== Plasmodium falciparum PF3D7_0813900 (40S ribosomal protein S16, putative) ==

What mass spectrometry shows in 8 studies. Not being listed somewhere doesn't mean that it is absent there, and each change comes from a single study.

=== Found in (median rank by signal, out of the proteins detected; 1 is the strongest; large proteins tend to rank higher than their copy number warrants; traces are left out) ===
• gametocytes	no. 78 of 4300 (1 study)
• cultured cells	no. 74 of 3500 (3 studies, 63 to 180)
• asexual blood stage (Plasmodium falciparum with Homo sapiens)	no. 110 of 5900 (1 study)
• cultured cells (Plasmodium falciparum with Homo sapiens)	no. 140 of 2500 (1 study)
• stage V gametocytes	no. 320 of 2300 (1 study)

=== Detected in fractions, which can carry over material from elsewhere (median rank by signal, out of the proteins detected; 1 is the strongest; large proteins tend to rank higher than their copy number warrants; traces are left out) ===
• gametocytes, 45-60% sucrose fraction	no. 260 of 1700 (1 study)
• gametocytes, 35-45% sucrose fraction	no. 280 of 1700 (1 study)
• gametocytes, 25-35% sucrose fraction	no. 310 of 1600 (1 study)

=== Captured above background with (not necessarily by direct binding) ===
• anti-GFP immunoprecipitates from soluble extracts of Plasmodium falciparum 3D7 late trophozoites and schizonts; GEXP15-HA-GFP IP vs parental strain IP: 2.5-fold (n=3)